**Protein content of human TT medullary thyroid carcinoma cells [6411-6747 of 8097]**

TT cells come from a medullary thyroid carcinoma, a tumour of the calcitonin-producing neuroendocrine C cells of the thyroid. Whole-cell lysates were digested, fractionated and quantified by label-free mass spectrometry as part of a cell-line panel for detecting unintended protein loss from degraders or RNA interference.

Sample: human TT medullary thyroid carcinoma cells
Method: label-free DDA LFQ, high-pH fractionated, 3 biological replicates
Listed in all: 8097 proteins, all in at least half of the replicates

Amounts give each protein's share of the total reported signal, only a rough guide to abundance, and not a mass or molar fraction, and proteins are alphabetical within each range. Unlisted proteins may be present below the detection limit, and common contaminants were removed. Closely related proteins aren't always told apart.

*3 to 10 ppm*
Gene	Protein name
ABCC10	ATP-binding cassette sub-family C member 10
ABHD6	Monoacylglycerol lipase ABHD6
ADAM22	Disintegrin and metalloproteinase domain-containing protein 22
AIG1	Androgen-induced gene 1 protein
AMZ2	Archaemetzincin-2
ANAPC10	Anaphase-promoting complex subunit 10
ANKRD16	Ankyrin repeat domain-containing protein 16
ANKRD39	Ankyrin repeat domain-containing protein 39
ANKRD54	Ankyrin repeat domain-containing protein 54
ANO10	Anoctamin-10
ANTXR2	Anthrax toxin receptor 2
AP4B1	AP-4 complex subunit beta-1
APOBEC3C	DNA dC->dU-editing enzyme APOBEC-3C
APTX	Aprataxin
ARAP2	Arf-GAP with Rho-GAP domain, ANK repeat and PH domain-containing protein 2
ARID3B	AT-rich interactive domain-containing protein 3B
ARL6IP1	ADP-ribosylation factor-like protein 6-interacting protein 1
ARL6IP6	ADP-ribosylation factor-like protein 6-interacting protein 6
ARMC5	Armadillo repeat-containing protein 5
ASB9	Ankyrin repeat and SOCS box protein 9
ATG13	Autophagy-related protein 13
ATRAID	All-trans retinoic acid-induced differentiation factor
B3GALT6	Beta-1,3-galactosyltransferase 6
B3GNT2	N-acetyllactosaminide beta-1,3-N-acetylglucosaminyltransferase 2
BANP	Protein BANP
BARX1	Homeobox protein BarH-like 1
BBS7	BBSome complex member BBS7
BICRA	BRD4-interacting chromatin-remodeling complex-associated protein
BIRC5	Baculoviral IAP repeat-containing protein 5
BLOC1S6	Biogenesis of lysosome-related organelles complex 1 subunit 6
C11orf52	Uncharacterized protein C11orf52
C15orf40	UPF0235 protein C15orf40
C1D	Nuclear nucleic acid-binding protein C1D
C6orf89	Bombesin receptor-activated protein C6orf89
CARD19	Caspase recruitment domain-containing protein 19
CARD8	Caspase recruitment domain-containing protein 8
CASC3	Protein CASC3
CASP8	Caspase-8
CCDC25	Coiled-coil domain-containing protein 25
CCNA2	Cyclin-A2
CCNYL1	Cyclin-Y-like protein 1
CD320	CD320 antigen
CDC45	Cell division control protein 45 homolog
CENPK	Centromere protein K
CENPM	Centromere protein M
CENPN	Centromere protein N
CENPT	Centromere protein T
CEP192	Centrosomal protein of 192 kDa
CEP57	Centrosomal protein of 57 kDa
CEP85	Centrosomal protein of 85 kDa
CFAP58	Cilia- and flagella-associated protein 58
CHCHD10	Coiled-coil-helix-coiled-coil-helix domain-containing protein 10, mitochondrial
CHCHD7	Coiled-coil-helix-coiled-coil-helix domain-containing protein 7
CHPT1	Cholinephosphotransferase 1
CHST12	Carbohydrate sulfotransferase 12
CKMT2	Creatine kinase S-type, mitochondrial
CLN3	Battenin
CMTM7	CKLF-like MARVEL transmembrane domain-containing protein 7
CNTNAP1	Contactin-associated protein 1
CRBN	Protein cereblon
CTIF	CBP80/20-dependent translation initiation factor
CTTNBP2NL	CTTNBP2 N-terminal-like protein
CXorf38	Uncharacterized protein CXorf38
DCUN1D3	DCN1-like protein 3
DDX31	ATP-dependent DNA helicase DDX31
DENND2D	DENN domain-containing protein 2D
DESI2	Deubiquitinase DESI2
DIAPH3	Protein diaphanous homolog 3
DKK3	Dickkopf-related protein 3
DLG5	Disks large homolog 5
DNAJC21	DnaJ homolog subfamily C member 21
DNALI1	Axonemal dynein light intermediate polypeptide 1
DSG3	Desmoglein-3
DTX3	Probable E3 ubiquitin-protein ligase DTX3
E2F4	Transcription factor E2F4
ECD	Protein ecdysoneless homolog
EFCAB14	EF-hand calcium-binding domain-containing protein 14
ELL	RNA polymerase II elongation factor ELL
EMC10	ER membrane protein complex subunit 10
EMC6	ER membrane protein complex subunit 6
ESCO1	N-acetyltransferase ESCO1
FBXO30	F-box only protein 30
FBXO45	F-box/SPRY domain-containing protein 1
FCGRT	IgG receptor FcRn large subunit p51
FOLR1	Folate receptor alpha
FRA10AC1	Protein FRA10AC1
FSTL4	Follistatin-related protein 4
FYCO1	FYVE and coiled-coil domain-containing protein 1
GALNT4	Polypeptide N-acetylgalactosaminyltransferase 4
GEMIN7	Gem-associated protein 7
GEMIN8	Gem-associated protein 8
GIPC2	PDZ domain-containing protein GIPC2
GKAP1	G kinase-anchoring protein 1
GLCCI1	Glucocorticoid-induced transcript 1 protein
GLRX2	Glutaredoxin-2, mitochondrial
GMIP	GEM-interacting protein
GNG4	Guanine nucleotide-binding protein G(I)/G(S)/G(O) subunit gamma-4
GPAM	Glycerol-3-phosphate acyltransferase 1, mitochondrial
GPR108	Protein GPR108
GPR180	Integral membrane protein GPR180
GTPBP8	GTP-binding protein 8
HACE1	E3 ubiquitin-protein ligase HACE1
HACL1	2-hydroxyacyl-CoA lyase 1
HAUS1	HAUS augmin-like complex subunit 1
HMG20B	SWI/SNF-related matrix-associated actin-dependent regulator of chromatin subfamily E member 1-related
HOMER3	Homer protein homolog 3
HPS3	BLOC-2 complex member HPS3
HSD11B1L	Hydroxysteroid 11-beta-dehydrogenase 1-like protein
HYCC2	Hyccin 2
IFT74	Intraflagellar transport protein 74 homolog
IL18R1	Interleukin-18 receptor 1
ING4	Inhibitor of growth protein 4
INO80D	INO80 complex subunit D
ISG20	Interferon-stimulated gene 20 kDa protein
JAK1	Tyrosine-protein kinase JAK1
KATNA1	Katanin p60 ATPase-containing subunit A1
KCTD14	BTB/POZ domain-containing protein KCTD14
KCTD15	BTB/POZ domain-containing protein KCTD15
KHK	Ketohexokinase
KIAA1191	Putative monooxygenase p33MONOX
KLHL36	Kelch-like protein 36
KNL1	Outer kinetochore KNL1 complex subunit KNL1
L3MBTL2	Lethal(3)malignant brain tumor-like protein 2
LACTB	Serine beta-lactamase-like protein LACTB, mitochondrial
LATS1	Serine/threonine-protein kinase LATS1
LIFR	Leukemia inhibitory factor receptor
LIN7B	Protein lin-7 homolog B
LRRN1	Leucine-rich repeat neuronal protein 1
LUZP2	Leucine zipper protein 2
LZTS1	Leucine zipper putative tumor suppressor 1
MAGEA3	Melanoma-associated antigen 3
MANEA	Glycoprotein endo-alpha-1,2-mannosidase
MAP3K4	Mitogen-activated protein kinase kinase kinase 4
MAPK7	Mitogen-activated protein kinase 7
MBD4	Methyl-CpG-binding domain protein 4
MED10	Mediator of RNA polymerase II transcription subunit 10
MED19	Mediator of RNA polymerase II transcription subunit 19
MED9	Mediator of RNA polymerase II transcription subunit 9
MGAT4B	Alpha-1,3-mannosyl-glycoprotein 4-beta-N-acetylglucosaminyltransferase B
MICALL1	MICAL-like protein 1
MIER2	Mesoderm induction early response protein 2
MKNK1	MAP kinase-interacting serine/threonine-protein kinase 1
MKRN2	E3 ubiquitin-protein ligase makorin-2
MMS22L	Protein MMS22-like
MPST	3-mercaptopyruvate sulfurtransferase
MR1	Major histocompatibility complex class I-related protein 1
MTFMT	Methionyl-tRNA formyltransferase, mitochondrial
MTM1	Myotubularin
MUC15	Mucin-15
MYO7A	Unconventional myosin-VIIa
MYO9A	Unconventional myosin-IXa
NAPEPLD	N-acyl-phosphatidylethanolamine-hydrolyzing phospholipase D
NBEAL1	Neurobeachin-like protein 1
NCK2	Cytoplasmic protein NCK2
NCKIPSD	NCK-interacting protein with SH3 domain
NCR3LG1	Natural cytotoxicity triggering receptor 3 ligand 1
NEB	Nebulin
NEMP1	Nuclear envelope integral membrane protein 1
NET1	Neuroepithelial cell-transforming gene 1 protein
NFATC2IP	NFATC2-interacting protein
NFKBIB	NF-kappa-B inhibitor beta
NMNAT2	Nicotinamide/nicotinic acid mononucleotide adenylyltransferase 2
NMU	Neuromedin-U
NOG	Noggin
NOS1AP	Carboxyl-terminal PDZ ligand of neuronal nitric oxide synthase protein
NRP2	Neuropilin-2
OCC1	Overexpressed in colon carcinoma 1 protein
ORMDL3	ORM1-like protein 3
OSCP1	Protein OSCP1
PANX1	Pannexin-1
PAPPA2	Pappalysin-2
PARS2	Probable proline--tRNA ligase, mitochondrial
PCDHGB1/PCDHGB2	Protocadherin gamma-B1
PDCD2	Programmed cell death protein 2
PDCL	Phosducin-like protein
PDP2	[Pyruvate dehydrogenase [acetyl-transferring]]-phosphatase 2, mitochondrial
PDZD11	PDZ domain-containing protein 11
PGAP6	Post-GPI attachment to proteins factor 6
PIAS4	E3 SUMO-protein ligase PIAS4
PIBF1	Progesterone-induced-blocking factor 1
PIGW	Glucosaminyl-phosphatidylinositol-acyltransferase PIGW
PINX1	PIN2/TERF1-interacting telomerase inhibitor 1
PIP5K1C	Phosphatidylinositol 4-phosphate 5-kinase type-1 gamma
PITPNM2	Membrane-associated phosphatidylinositol transfer protein 2
PKP1	Plakophilin-1
PLEKHG3	Pleckstrin homology domain-containing family G member 3
PLEKHH3	Pleckstrin homology domain-containing family H member 3
PNISR	Arginine/serine-rich protein PNISR
POGLUT2	Protein O-glucosyltransferase 2
POMGNT2	Protein O-linked-mannose beta-1,4-N-acetylglucosaminyltransferase 2
PRKAR1B	cAMP-dependent protein kinase type I-beta regulatory subunit
PRMT6	Protein arginine N-methyltransferase 6
PRXL2B	Prostamide/prostaglandin F synthase
PSEN2	Presenilin-2
PTOV1	Prostate tumor-overexpressed gene 1 protein
PTPRG	Receptor-type tyrosine-protein phosphatase gamma
PWWP3A	PWWP domain-containing DNA repair factor 3A
RAB11FIP2	Rab11 family-interacting protein 2
RAB15	Ras-related protein Rab-15
RAB30	Ras-related protein Rab-30
RAD51B	DNA repair protein RAD51 homolog 2
RAPGEF6	Rap guanine nucleotide exchange factor 6
RBIS	Ribosomal biogenesis factor
RBMS1	RNA-binding motif, single-stranded-interacting protein 1
RBMS2	RNA-binding motif, single-stranded-interacting protein 2
RCE1	CAAX prenyl protease 2
RECQL5	ATP-dependent DNA helicase Q5
RGS14	Regulator of G-protein signaling 14
RNASEH1	Ribonuclease H1
RSAD1	Radical S-adenosyl methionine domain-containing protein 1, mitochondrial
RUSC1	AP-4 complex accessory subunit RUSC1
RYBP	RING1 and YY1-binding protein
SDCCAG8	Serologically defined colon cancer antigen 8
SELENOM	Selenoprotein M
SEMA5A	Semaphorin-5A
SENP6	Sentrin-specific protease 6
SERPINB8	Serpin B8
SEZ6L	Seizure 6-like protein
SFT2D2	Vesicle transport protein SFT2B
SGPP1	Sphingosine-1-phosphate phosphatase 1
SH2B1	SH2B adapter protein 1
SH3BP1	SH3 domain-binding protein 1
SLC25A29	Mitochondrial basic amino acids transporter
SLC26A2	Sulfate transporter
SLC35E2B/SLC35E2A	Solute carrier family 35 member E2B
SLC52A2	Solute carrier family 52, riboflavin transporter, member 2
SLC7A1	High affinity cationic amino acid transporter 1
SLCO2A1	Solute carrier organic anion transporter family member 2A1
SLX4	Structure-specific endonuclease subunit SLX4
SMC1B	Structural maintenance of chromosomes protein 1B
SMOC2	SPARC-related modular calcium-binding protein 2
SOAT1	Sterol O-acyltransferase 1
SOWAHA	Ankyrin repeat domain-containing protein SOWAHA
SPIRE1	Protein spire homolog 1
SRSF4	Serine/arginine-rich splicing factor 4
SS18L1	Calcium-responsive transactivator
STK26	Serine/threonine-protein kinase 26
STK38L	Serine/threonine-protein kinase 38-like
STS	Steryl-sulfatase
STYK1	Tyrosine-protein kinase STYK1
SUPT7L	STAGA complex 65 subunit gamma
SUV39H1	Histone-lysine N-methyltransferase SUV39H1
SYBU	Syntabulin
SYT11	Synaptotagmin-11
TAF1L	Transcription initiation factor TFIID subunit 1-like
TAF9B	Transcription initiation factor TFIID subunit 9B
TBC1D10A	TBC1 domain family member 10A
TCF12	Transcription factor 12
TDP2	Tyrosyl-DNA phosphodiesterase 2
TEX30	Testis-expressed protein 30
TFAP4	Transcription factor AP-4
TGFBI	Transforming growth factor-beta-induced protein ig-h3
TGFBR1	TGF-beta receptor type-1
TIMP2	Metalloproteinase inhibitor 2
TJP3	Tight junction protein ZO-3
TLN2	Talin-2
TMEM147	BOS complex subunit TMEM147
TMEM161A	Transmembrane protein 161A
TMEM177	Transmembrane protein 177
TMEM184C	Transmembrane protein 184C
TMEM259	Membralin
TMEM35B	Transmembrane protein 35B
TOPBP1	DNA topoisomerase 2-binding protein 1
TPCN1	Two pore channel protein 1
TRIM68	E3 ubiquitin-protein ligase TRIM68
TRNAU1AP	tRNA selenocysteine 1-associated protein 1
TSC22D1	TSC22 domain family protein 1
TSPAN7	Tetraspanin-7
TSR3	18S rRNA aminocarboxypropyltransferase
TTC21B	Tetratricopeptide repeat protein 21B
TTC7B	Tetratricopeptide repeat protein 7B
TUBB2A	Tubulin beta-2A chain
TUT4	Terminal uridylyltransferase 4
TVP23C	Golgi apparatus membrane protein TVP23 homolog C
UAP1L1	UDP-N-acetylhexosamine pyrophosphorylase-like protein 1
UBAP1	Ubiquitin-associated protein 1
UBL7	Ubiquitin-like protein 7
USP25	Ubiquitin carboxyl-terminal hydrolase 25
USP4	Ubiquitin carboxyl-terminal hydrolase 4
UXT	Protein UXT
WARS2	Tryptophan--tRNA ligase, mitochondrial
WDR20	WD repeat-containing protein 20
WDSUB1	WD repeat, SAM and U-box domain-containing protein 1
XXYLT1	Xyloside xylosyltransferase 1
XYLB	Xylulose kinase
ZBED1	E3 SUMO-protein ligase ZBED1
ZBED6	Zinc finger BED domain-containing protein 6
ZFYVE27	Protrudin
ZFYVE28	Lateral signaling target protein 2 homolog
ZHX2	Zinc fingers and homeoboxes protein 2
ZNHIT6	Box C/D snoRNA protein 1
ZWINT	Outer kinetochore KNL1 complex subunit ZWINT
ZYX	Zyxin

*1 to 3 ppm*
Symbol	Description
ANGEL1	Protein angel homolog 1
ANO8	Anoctamin-8
ATG101	Autophagy-related protein 101
ATXN7L3B	Ataxin-7-like protein 3B
BICD2	Protein bicaudal D homolog 2
C6orf120	UPF0669 protein C6orf120
CDAN1	Codanin-1
CDH7	Cadherin-7
CEP76	Centrosomal protein of 76 kDa
COL22A1	Collagen alpha-1(XXII) chain
COX11	Cytochrome c oxidase assembly protein COX11, mitochondrial
EIF4EBP2	Eukaryotic translation initiation factor 4E-binding protein 2
ENPP5	Ectonucleotide pyrophosphatase/phosphodiesterase family member 5
EXT1	Exostosin-1
FAM171B	Protein FAM171B
FRAS1	Extracellular matrix organizing protein FRAS1
GALM	Galactose mutarotase
GCNT4	Beta-1,3-galactosyl-O-glycosyl-glycoprotein beta-1,6-N-acetylglucosaminyltransferase 4
LAMA3	Laminin subunit alpha-3
LZTS2	Leucine zipper putative tumor suppressor 2
LZTS3	Leucine zipper putative tumor suppressor 3
MAGI2	Membrane-associated guanylate kinase, WW and PDZ domain-containing protein 2
MALT1	Mucosa-associated lymphoid tissue lymphoma translocation protein 1
MAP4K1	Mitogen-activated protein kinase kinase kinase kinase 1
NOPCHAP1	NOP protein chaperone 1
PKN3	Serine/threonine-protein kinase N3
PLEKHO1	Pleckstrin homology domain-containing family O member 1
PPP1R12B	Protein phosphatase 1 regulatory subunit 12B
PYROXD2	Pyridine nucleotide-disulfide oxidoreductase domain-containing protein 2
RAB36	Ras-related protein Rab-36
RCCD1	RCC1 domain-containing protein 1
SDHAF3	Succinate dehydrogenase assembly factor 3, mitochondrial
SERGEF	Secretion-regulating guanine nucleotide exchange factor
SLC39A3	Zinc transporter ZIP3
SLC6A17	Sodium-dependent neutral amino acid transporter SLC6A17
SLC7A14	Solute carrier family 7 member 14
SPRYD3	SPRY domain-containing protein 3
TBC1D7	TBC1 domain family member 7
THSD7B	Thrombospondin type-1 domain-containing protein 7B
TMEM50B	Transmembrane protein 50B
TTC8	Tetratricopeptide repeat protein 8
UBN2	Ubinuclein-2
WEE1	Wee1-like protein kinase
ZNF483	Zinc finger protein 483